Chlorocebus sabaeus RASA1 – RAS p21 protein activator 1 [A0A0D9RQM0]

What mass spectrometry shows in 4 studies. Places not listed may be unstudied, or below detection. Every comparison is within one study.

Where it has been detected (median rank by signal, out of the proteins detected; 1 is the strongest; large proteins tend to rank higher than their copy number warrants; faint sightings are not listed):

• Vero E6 cells (Chlorocebus sabaeus with Severe acute respiratory syndrome coronavirus 2) | #2000 of 4400 (3 studies, 1700 to 2600)
• Vero E6 cells | #2100 of 5100 (2 studies, 1900 to 2300)
• COS-7 cells | #4100 of 7900 (1 study)